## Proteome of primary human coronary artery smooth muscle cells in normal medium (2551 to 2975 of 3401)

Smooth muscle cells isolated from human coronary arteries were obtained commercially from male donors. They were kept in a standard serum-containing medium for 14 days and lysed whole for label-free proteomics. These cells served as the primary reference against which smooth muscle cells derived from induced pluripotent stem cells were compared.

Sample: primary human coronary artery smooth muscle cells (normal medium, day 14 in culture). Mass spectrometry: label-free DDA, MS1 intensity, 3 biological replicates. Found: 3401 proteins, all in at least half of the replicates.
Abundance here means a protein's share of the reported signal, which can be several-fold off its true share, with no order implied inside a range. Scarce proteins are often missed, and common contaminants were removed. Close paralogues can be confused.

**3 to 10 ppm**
gene or accession	protein name
A0A140VK41	Testicular secretory protein Li 41
A0A140VKH3	Testis tissue sperm-binding protein Li 90mP
A0A1U9X7R2	Guanine nucleotide-binding protein-like 1
A0A223PQH6	Host cell factor 1
A8K0C2	Multivesicular body subunit 12A
A8K0R1	cDNA FLJ78532, highly similar to Homo sapiens DnaJ (Hsp40) homolog, subfamily B, member 2 (DNAJB2), mRNA
A8K3B6	Tyrosine-protein kinase
A8K521	DNA helicase
A8K594	cDNA FLJ77256, highly similar to Homo sapiens SH3-domain binding protein 4 (SH3BP4), mRNA
A8K5C5	cDNA FLJ77534, highly similar to Homo sapiens membrane protein, palmitoylated 5 (MAGUK p55 subfamily member 5) (MPP5), mRNA
A8K6I4	cDNA FLJ76877, highly similar to Homo sapiens superkiller viralicidic activity 2-like 2 (SKIV2L2), mRNA
A8K6L3	cDNA FLJ76883, highly similar to Homo sapiens FKSG44 gene (FKSG44), mRNA
A8KAN3	Non-specific serine/threonine protein kinase
ABLIM1	Actin-binding LIM protein 1
ABR	Active breakpoint cluster region-related protein
ABRACL	Costars family protein ABRACL
ACACA	Acetyl-CoA carboxylase 1
ACOX1	Acyl-coenzyme A oxidase
ACOX2	Peroxisomal acyl-coenzyme A oxidase 2
ACSF3	Malonate--CoA ligase ACSF3, mitochondrial
ACSS3	Acyl-CoA synthetase short-chain family member 3, mitochondrial
ADAM17	Disintegrin and metalloproteinase domain-containing protein 17
AGRN	Agrin
ALG11	GDP-Man:Man(3)GlcNAc(2)-PP-Dol alpha-1,2-mannosyltransferase
ANTXR2	Anthrax toxin receptor 2
ARAP1	Arf-GAP with Rho-GAP domain, ANK repeat and PH domain-containing protein 1
ARFGEF2	Brefeldin A-inhibited guanine nucleotide-exchange protein 2
ARFIP2	Arfaptin-2
ARG2	Arginase
ARHGEF12	ARHGEF12
ARHGEF17	ARHGEF17
ARL1	ADP-ribosylation factor-like protein 1
ASCC2	Activating signal cointegrator 1 complex subunit 2
ATL1	Atlastin GTPase 1 isoform 1
ATP2C1	Calcium-transporting ATPase
ATP6AP1	V-type proton ATPase subunit S1
B0S7P4	Small ribosomal subunit protein mS40
B2R642	cDNA, FLJ92775, highly similar to Homo sapiens melanoma cell adhesion molecule (MCAM), mRNA
B2R6A0	cDNA, FLJ92856, highly similar to Homo sapiens protein kinase, AMP-activated, beta 1 non-catalytic subunit (PRKAB1), mRNA
B2R6J3	cDNA, FLJ92974, highly similar to Homo sapiens methylmalonic aciduria (cobalamin deficiency) type B(MMAB), mRNA
B2R6Q9	cDNA, FLJ93067, highly similar to Homo sapiens interferon gamma receptor 1 (IFNGR1), mRNA
B2R769	Aminopeptidase
B2R7E8	cDNA, FLJ93412, highly similar to Homo sapiens replication protein A2, 32kDa (RPA2), mRNA
B2R7R5	cDNA, FLJ93570, highly similar to Homo sapiens phosphoribosyl pyrophosphate synthetase-associated protein 2 (PRPSAP2), mRNA
B2R856	Acyl-coenzyme A oxidase
B2R8Y9	Tissue factor pathway inhibitor
B2RAD8	cDNA, FLJ94852, highly similar to Homo sapiens eukaryotic translation initiation factor 2C, 1 (EIF2C1), mRNA
B2RB57	cDNA, FLJ95321, highly similar to Homo sapiens ATG7 autophagy related 7 homolog (S. cerevisiae) (ATG7), mRNA
B2RBB2	cDNA, FLJ95416, highly similar to Homo sapiens phosphatidylinositol glycan, class S (PIGS), mRNA
B2RBL3	Thymidine phosphorylase
B2RCJ6	cDNA, FLJ96114, highly similar to Homo sapiens bromodomain and WD repeat domain containing 2 (BRWD2), mRNA
B2RE59	cDNA, FLJ93148, highly similar to Homo sapiens RCD1 required for cell differentiation1 homolog (S. pombe) (RQCD1), mRNA
B3KM95	Phosphatidate cytidylyltransferase
B3KMR5	cDNA FLJ12434 fis, clone NT2RM1000037, highly similar to Homo sapiens KIAA0690 protein
B3KP90	cDNA FLJ31447 fis, clone NT2NE2000913, highly similar to Protein phosphatase 2C isoform beta
B3KPR2	cDNA FLJ32087 fis, clone OCBBF2000467, highly similar to Leucine-rich repeat transmembrane protein FLRT2
B3KRW4	cDNA FLJ34980 fis, clone OCBBF2000522, highly similar to Rab GTPase-binding effector protein 2
B3KTN5	cDNA FLJ38538 fis, clone HCHON2001407, highly similar to LanC-like protein 2
B3KUB6	cDNA FLJ39529 fis, clone PUAEN2004067, highly similar to Band 4.1-like protein 1
B3KVH4	Non-specific serine/threonine protein kinase
B3KY86	cDNA FLJ16043 fis, clone BRCAN2028355, highly similar to Calcium/calmodulin-dependent protein kinasetype II gamma chain
B4DL97	cDNA FLJ56458, highly similar to Homo sapiens echinoderm microtubule associated protein like 3 (EML3), mRNA
B4DZA5	Anoctamin
B4E3N4	Chloride channel protein
B7Z2P6	cDNA FLJ55296, highly similar to Homo sapiens WD repeat domain 42A (WDR42A), mRNA
B7Z5W1	cDNA FLJ54854, highly similar to Junctional adhesion molecule A
B7Z8E7	cDNA FLJ55400, highly similar to Protein OS-9
BAG5	BCL2-associated athanogene 5
BICD2	Protein bicaudal D homolog 2
BTAF1	TATA-binding protein-associated factor 172
C12orf57	Protein C10
C12orf75	Chromosome 12 open reading frame 75
C8orf33	UPF0488 protein C8orf33
C9orf32	Chromosome 9 open reading frame 32, isoform CRA_a
C9orf89	Chromosome 9 open reading frame 89, isoform CRA_b
CALCOCO1	Calcium-binding and coiled-coil domain-containing protein 1
CAPN5	Calpain-5
CDC42EP4	Cdc42 effector protein 4
CDCrel-1	Septin
CDKN2AIP	CDKN2A-interacting protein
CES1	Liver carboxylesterase 1
CGNL1	Cingulin-like protein 1
CGREF1	Cell growth regulator with EF hand domain protein 1
CHD4	Chromodomain-helicase-DNA-binding protein 4
CHORDC1	Cysteine and histidine-rich domain (CHORD)-containing 1, isoform CRA_c
CHPF	Chondroitin sulfate synthase 2
CLEC3B	C-type lectin domain family 3, member B, isoform CRA_a
COG1	Conserved oligomeric Golgi complex subunit 1
COG7	Conserved oligomeric Golgi complex subunit 7
COL11A1	Collagen, type XI, alpha 1, isoform CRA_c
COMMD10	COMM domain-containing protein 10
CORO7-PAM16	Coronin
COX7A2L	Cytochrome c oxidase subunit 7A2-like, mitochondrial
CPA4	Carboxypeptidase A4
CRELD2	Protein disulfide isomerase CRELD2
CRYZL1	Quinone oxidoreductase-like protein 1
CSTF3	Cleavage stimulation factor subunit 3
DCHS1	Protocadherin-16
DDI2	Protein DDI1 homolog 2
DDX27	Probable ATP-dependent RNA helicase DDX27
DECR2	Peroxisomal 2,4-dienoyl-CoA reductase [(3E)-enoyl-CoA-producing]
DHX29	ATP-dependent RNA helicase DHX29
DHX36	ATP-dependent DNA/RNA helicase DHX36
DKFZp667H197	RNA-binding protein 12
DKFZp686E2459	RNA-binding protein 10
DNAAF5	Dynein axonemal assembly factor 5
DNAJA3	DnaJ homolog subfamily A member 3, mitochondrial
DNAJC21	DnaJ homolog subfamily C member 21
DOCK1	Dedicator of cytokinesis protein 1
DOHH	Deoxyhypusine hydroxylase
DPY19L1	Probable C-mannosyltransferase DPY19L1
DVL3	Segment polarity protein dishevelled homolog DVL-3
EDF1	Endothelial differentiation-related factor 1
EFNB1	Ephrin-B1
EFNB2	Ephrin-B2
EIF2B5	Translation initiation factor eIF2B subunit epsilon
EMC10	ER membrane protein complex subunit 10
EMC3	ER membrane protein complex subunit 3
ENPP4	Bis(5'-adenosyl)-triphosphatase ENPP4
EPB41L5	Band 4.1-like protein 5
EPPK1	Epiplakin
ERGIC3	Endoplasmic reticulum-Golgi intermediate compartment protein 3
EVA1B	Protein eva-1 homolog B
EXOC1	Exocyst complex component 1, isoform CRA_b
EXOC8	Exocyst complex component 8
FABP4	Epididymis secretory protein Li 104
FBXO2	F-box only protein 2
FGD4	FYVE, RhoGEF and PH domain-containing protein 4
FILIP1L	Filamin A-interacting protein 1-like
FLJ00169	FLJ00169 protein
FLT1	Fms-related tyrosine kinase 1 (Vascular endothelial growth factor/vascular permeability factor receptor)
FMR1	Fragile X mental retardation 1 isoform C
FOCAD	Focadhesin
FTO	Alpha-ketoglutarate-dependent dioxygenase FTO
FXN	Frataxin isoform 1
GATD1	Glutamine amidotransferase-like class 1 domain-containing protein 1
GBP2	Guanylate-binding protein 2
GCC2	GRIP and coiled-coil domain-containing protein 2
GNPDA2	Glucosamine-6-phosphate deaminase 2
GOLGA7	Golgin subfamily A member 7
GPATCH8	G patch domain-containing protein 8
GPC4	Glypican-4
GPN1	GPN-loop GTPase 1
GPSM1	G-protein-signaling modulator 1
GSK3A	Glycogen synthase kinase-3 alpha
GTF2F1	General transcription factor IIF subunit 1
GTF2F2	General transcription factor IIF subunit 2
H1-10	Histone H1.10
hCG_2002731	Protein pelota homolog
hCG_2010666	HCG2010666, isoform CRA_a
hCG_2025883	HCG2025883, isoform CRA_c
HDAC7	Histone deacetylase
HDDC2	5'-deoxynucleotidase HDDC2
HEL-S-20	Guanidinoacetate N-methyltransferase
HNMT	Histamine N-methyltransferase
HSD11B1	11-beta-hydroxysteroid dehydrogenase 1
HSPA14	Heat shock 70 kDa protein 14
HYI	Putative hydroxypyruvate isomerase
IDH3G	Isocitrate dehydrogenase [NAD] subunit gamma, mitochondrial
IMPACT	Impact homolog (Mouse), isoform CRA_c
INPPL1	Phosphatidylinositol 3,4,5-trisphosphate 5-phosphatase 2
IPO9	Importin-9
ITFG1	T-cell immunomodulatory protein
ITGB3	Integrin beta
ITPRIP	Inositol 1,4,5-trisphosphate receptor-interacting protein
KIAA0427	KIAA0427, isoform CRA_a
KIAA1012	KIAA1012, isoform CRA_b
KIF13A	Kinesin-like protein KIF13A
KIRREL1	Kin of IRRE-like protein 1
L3HYPDH	Trans-3-hydroxy-L-proline dehydratase
LMBRD2	G-protein coupled receptor-associated protein LMBRD2
LPCAT1	Lysophosphatidylcholine acyltransferase 1
LRRC57	Leucine-rich repeat-containing protein 57
LSM14A	Protein LSM14 homolog A
MACROD1	ADP-ribose glycohydrolase MACROD1
MAGED1	Melanoma antigen family D, 1, isoform CRA_a
MAK16	Protein MAK16 homolog
MAN2B2	Alpha-mannosidase
MAPKAPK2	MAP kinase-activated protein kinase 2
MARCHF5	E3 ubiquitin-protein ligase MARCHF5
MFF	Mitochondrial fission factor
MFSD10	Major facilitator superfamily domain-containing protein 10
MIX23	Protein MIX23
MMS19	MMS19 nucleotide excision repair protein homolog
MOV10	Helicase MOV-10
MRI1	Methylthioribose-1-phosphate isomerase
MRPL13	Large ribosomal subunit protein uL13m
MRPL38	Large ribosomal subunit protein mL38
MRPL46	Large ribosomal subunit protein mL46
MRPL58	Large ribosomal subunit protein mL62
MRPS27	Mitochondrial ribosomal protein S27, isoform CRA_a
MRPS28	Mitochondrial ribosomal protein S28 isoform 2
MRPS34	28S ribosomal protein S34, mitochondrial
NADK2	NAD kinase 2, mitochondrial
NCBP2	Nuclear cap-binding protein subunit 2
NCS1	Neuronal calcium sensor 1
NDUFA7	NDUFA7 protein
NF2	Neurofibromin 2 (Bilateral acoustic neuroma), isoform CRA_a
NFIC	Nuclear factor 1
NFKB1	Nuclear factor of kappa light polypeptide gene enhancer in B-cells 1 (P105), isoform CRA_b
NOLC1	Nucleolar and coiled-body phosphoprotein 1
NOTCH3	Neurogenic locus notch homolog protein 3
NUBP2	Cytosolic Fe-S cluster assembly factor NUBP2
NUDCD1	NudC domain-containing protein 1
NUDT1	Oxidized purine nucleoside triphosphate hydrolase
NUP107	Nuclear pore complex protein Nup107
NUP153	Nucleoporin 153kDa, isoform CRA_a
NUP155	Nucleoporin 155kDa, isoform CRA_a
NUP214	Nucleoporin 214kDa, isoform CRA_b
NUP37	Nucleoporin Nup37
NUP58	Nucleoporin p58/p45
NUP88	Nuclear pore complex protein Nup88
NXN	Nucleoredoxin
OSBPL3	Oxysterol-binding protein-related protein 3
OVCA2	Esterase OVCA2
PAFAH1B3	Platelet-activating factor acetylhydrolase IB subunit alpha1
PDCD11	Protein RRP5 homolog
PDE1C	Phosphodiesterase
PDE6D	PDE6D protein
PES1	Pescadillo homolog
PEX5	cDNA FLJ56404, highly similar to Peroxisomal targeting signal 1 receptor
PHF5A	PHD finger protein 5A, isoform CRA_a
PHIP	PH-interacting protein
PIK3C2A	Phosphatidylinositol-4-phosphate 3-kinase, catalytic subunit type 2 alpha
PIN4	Peptidyl-prolyl cis-trans isomerase NIMA-interacting 4
PIP4K2B	Phosphatidylinositol 5-phosphate 4-kinase type-2 beta
PKN1	Serine/threonine-protein kinase N1
PKN2	Serine/threonine-protein kinase N2
PKP2	Plakophilin-2
PLTP	Phospholipid transfer protein, isoform CRA_c
PMM1	Phosphomannomutase
PNN	Pinin
POGLUT1	Protein O-glucosyltransferase 1
POGLUT2	Protein O-glucosyltransferase 2
POLDIP2	Polymerase delta-interacting protein 2
PPFIBP2	Liprin-beta-2
PPIP5K2	Inositol hexakisphosphate and diphosphoinositol-pentakisphosphate kinase
PPP6R1	Serine/threonine-protein phosphatase 6 regulatory subunit 1
PPP6R3	Serine/threonine-protein phosphatase 6 regulatory subunit 3
PROS1	Protein S isoform 2
PRUNE2	Protein prune homolog 2
PRXL2A	Peroxiredoxin-like 2A
PSEN1	Presenilin
PTCD3	Small ribosomal subunit protein mS39
PTGR3	Prostaglandin reductase 3
PTPRG	Receptor-type tyrosine-protein phosphatase gamma
Q96GD7	CSDA protein
Q9HC06	Cd002 protein
RABL3	Rab-like protein 3
RABL6	Chromosome 9 open reading frame 86, isoform CRA_b
RBMS2	RNA-binding motif, single-stranded-interacting protein 2
RBMS3	RNA-binding motif, single-stranded-interacting protein 3
RGCC	Regulator of cell cycle RGCC
RHOB	Rho-related GTP-binding protein RhoB
RHOT2	Mitochondrial Rho GTPase 2
RND3	Rho-related GTP-binding protein RhoE
RPAP3	RNA polymerase II-associated protein 3
RRP1	Ribosomal RNA processing protein 1 homolog A
RRP9	U3 small nucleolar RNA-interacting protein 2
RTF2	Replication termination factor 2
SAMD9	Sterile alpha motif domain-containing protein 9
SAP18	Histone deacetylase complex subunit SAP18
SARM1	NAD(+) hydrolase SARM1
SDF2	SDF2 protein
SEC24B	Protein transport protein Sec24B
SGCD	Delta-sarcoglycan
SGPL1	Sphingosine-1-phosphate lyase 1
SLAIN2	SLAIN motif-containing protein 2
SLC25A11	Mitochondrial 2-oxoglutarate/malate carrier protein
SLC25A46	Mitochondrial outer membrane protein SLC25A46
SLC27A4	Long-chain fatty acid transport protein 4
SLC2A3	Solute carrier family 2, facilitated glucose transporter member 3
SLC44A1	Choline transporter-like protein 1
SLMAP	Sarcolemmal membrane-associated protein
SMAD2	Mothers against decapentaplegic homolog 2
SMARCA5	SWI/SNF-related matrix-associated actin-dependent regulator of chromatin subfamily A member 5
SMARCE1	SWI/SNF-related matrix-associated actin-dependent regulator of chromatin subfamily E member 1
SNTB1	Beta-1-syntrophin
SPECC1	Cytospin-B
SPPL2A	Signal peptide peptidase-like 2A
SPTLC2	Serine palmitoyltransferase, long chain base subunit 2, isoform CRA_a
SQLE	Squalene monooxygenase
SRSF11	Serine/arginine-rich splicing factor 11
STRN	Striatin
STX2	Syntaxin-2
STX3	Syntaxin-3
SUMF1	Formylglycine-generating enzyme
SYNM	Synemin
TAF15	TATA-binding protein-associated factor 2N
TANC1	Protein TANC1
TBC1D13	TBC1 domain family member 13
TBC1D20	TBC1 domain family member 20
TBC1D23	TBC1 domain family member 23
TBC1D5	TBC1 domain family, member 5
TCAF1	TRPM8 channel-associated factor 1
TEX10	Testis-expressed protein 10
TFAM	Mitochondrial transcription factor A
TFCP2	Transcription factor CP2, isoform CRA_a
TIMMDC1	Complex I assembly factor TIMMDC1, mitochondrial
TMEM222	Transmembrane protein 222
TMEM263	Transmembrane protein 263
TMEM49	Transmembrane protein 49, isoform CRA_b
TMEM63B	Mechanosensitive cation channel TMEM63B
TOP2B	DNA topoisomerase 2-beta
TRAPPC2B	Trafficking protein particle complex subunit 2B
TRAPPC6B	Trafficking protein particle complex subunit 6B
TUBG1	Tubulin gamma-1 chain
U2SURP	U2 snRNP-associated SURP motif-containing protein
UBE4A	Ubiquitin conjugation factor E4 A
UFSP2	Ufm1-specific protease 2
UQCC2	Ubiquinol-cytochrome c reductase complex assembly factor 2
UROS	Uroporphyrinogen III synthase isoform 1
USE1	Vesicle transport protein USE1
VLDLR	Very low-density lipoprotein receptor
VPS26C	Vacuolar protein sorting-associated protein 26C
VPS33B	Vacuolar protein sorting 33-like protein B isoform 1
VPS35L	VPS35 endosomal protein sorting factor-like
WDR12	Ribosome biogenesis protein WDR12
WDR57	U5 small nuclear ribonucleoprotein 40 kDa protein
WFS1	Wolfram syndrome 1 isoform 1
XRCC4	X-ray repair complementing defective repair in Chinese hamster cells 4, isoform CRA_b
YARS2	Tyrosine--tRNA ligase, mitochondrial
YIPF3	Protein YIPF3
YME1L1	ATP-dependent zinc metalloprotease YME1L1
ZBTB8OS	Protein archease
ZFR	Zinc finger RNA binding protein
ZRANB2	Zinc finger Ran-binding domain-containing protein 2

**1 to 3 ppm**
id	name
A8K3Z5	Nucleoporin NUP53
A8K946	mRNA cap guanine-N7 methyltransferase
A8K9A5	cDNA FLJ78114, highly similar to Homo sapiens thymidylate synthetase, mRNA
ABCA6	ATP-binding cassette sub-family A member 6
ADAMTSL1	ADAMTS-like protein 1
ASPSCR1	Tether containing UBX domain for GLUT4
ATP6V0A2	V-type proton ATPase 116 kDa subunit a 2
B2R6M5	Tissue factor
B2R7C2	cDNA, FLJ93375, highly similar to Homo sapiens ZW10, kinetochore associated, homolog (Drosophila) (ZW10), mRNA
B2RCM6	non-specific serine/threonine protein kinase
B2RDP6	cDNA, FLJ96709, highly similar to Homo sapiens glutamate rich WD repeat protein GRWD (GRWD), mRNA
B4DEF8	cDNA FLJ61100, highly similar to 39S ribosomal protein L45, mitochondrial
B4DQ18	cDNA FLJ55767, highly similar to Lysophosphatidic acid receptor Edg-2
B7Z2B5	cDNA FLJ54713, highly similar to Gephyrin
B7Z3U1	cDNA FLJ53798, highly similar to Long-chain fatty acid transport protein 1
BACC1	BPTF-associated chromatin complex component 1
BCAS3	BCAS3 microtubule associated cell migration factor
C1orf226	Uncharacterized protein C1orf226
CAB39L	Calcium binding protein 39-like, isoform CRA_a
CALCOCO2	Calcium-binding and coiled-coil domain-containing protein 2
CAMK1	Calcium/calmodulin-dependent protein kinase I, isoform CRA_a
CC2D1A	Coiled-coil and C2 domain-containing protein 1A
CD82	CD82 antigen
CDK5	Cyclin-dependent kinase 5
CLPB	Mitochondrial disaggregase
CLPP	ATP-dependent Clp protease proteolytic subunit, mitochondrial
CTBP2	C-terminal-binding protein 2
CTNNBL1	Beta-catenin-like protein 1
CTPS2	CTP synthase 2
CTTNBP2NL	CTTNBP2 N-terminal-like protein
CWC15	Spliceosome-associated protein CWC15 homolog
DHX30	ATP-dependent RNA helicase DHX30
DKFZp686E01144	A disintegrin and metalloproteinase with thrombospondin motifs 1
DNAJC9	DnaJ homolog subfamily C member 9
DSG2	Desmoglein-2
EFNB3	Ephrin-B3
EOGT	EGF domain-specific O-linked N-acetylglucosamine transferase
F2R	Proteinase-activated receptor 1
FIP1L1	Pre-mRNA 3'-end-processing factor FIP1
GALE	UDP-glucose 4-epimerase
GDF6	Growth differentiation factor 6
GMPR	GMP reductase 1
GOLM1	Golgi membrane protein 1
GPR89B	G protein-coupled receptor 89B isoform B
GSTM5	Glutathione S-transferase
HEATR1	HEAT repeat containing 1
HTRA2	Serine protease HTRA2, mitochondrial
ISOC2	Isochorismatase domain-containing protein 2
ITM2C	Integral membrane protein 2C, isoform CRA_a
LRBA	Lipopolysaccharide-responsive and beige-like anchor protein
LYRM7	Complex III assembly factor LYRM7
M0R2C6	serine--tRNA ligase
MAN1A1	Mannosyl-oligosaccharide 1,2-alpha-mannosidase IA
MECP2	Methyl-CpG-binding protein 2
MRPL47	Large ribosomal subunit protein uL29m
MTA2	Metastasis associated 1 family, member 2, isoform CRA_a
NCBP1	Nuclear cap-binding protein subunit 1
NFKB2	Nuclear factor NF-kappa-B p100 subunit
NIF3L1	NIF3-like protein 1
NUMB	Protein numb homolog
OCIAD2	OCIA domain-containing protein 2
OGFR	Opioid growth factor receptor
PEAK1	Inactive tyrosine-protein kinase PEAK1
PLCG1	Phosphoinositide phospholipase C
PLXNA1	Plexin-A1
PODXL	Podocalyxin
PPAT	Amidophosphoribosyltransferase
PRELP	Prolargin
Q59GF1	Anion exchange protein
Q86U75	Dihydropyrimidinase-like 2
Q8NFH9	MLL/SEPTIN6 fusion protein
RAB22A	Ras-related protein Rab-22A
RAB2B	Ras-related protein Rab-2B
RETREG3	Reticulophagy regulator 3
RHBDF1	Inactive rhomboid protein 1
RPS4Y1	Small ribosomal subunit protein eS4, Y isoform 1
RUSF1	RUS family member 1
SCYL2	SCY1-like protein 2
SETD3	Actin-histidine N-methyltransferase
SLC12A9	Solute carrier family 12 member 9
SLC9A6	Sodium/hydrogen exchanger
SMARCD3	SWI/SNF-related matrix-associated actin-dependent regulator of chromatin subfamily D member 3
STK39	STE20/SPS1-related proline-alanine-rich protein kinase
STX18	Syntaxin-18
TBC1D10A	TBC1 domain family, member 10A
TCF25	Ribosome quality control complex subunit TCF25
TMUB1	Transmembrane and ubiquitin-like domain-containing protein 1
TNFAIP8L3	Tumor necrosis factor alpha-induced protein 8-like protein 3
TNXB	Tenascin-X
TOM1L2	TOM1-like protein 2
TRAPPC12	Trafficking protein particle complex subunit 12
TRIM56	E3 ubiquitin-protein ligase TRIM56
TRIO	Triple functional domain protein
TSC2	Tuberin
UBXN7	UBX domain-containing protein 7
UTP3	Something about silencing protein 10
VPS37B	Vacuolar protein sorting-associated protein 37B
ZC3H7A	Zinc finger CCCH domain-containing protein 7A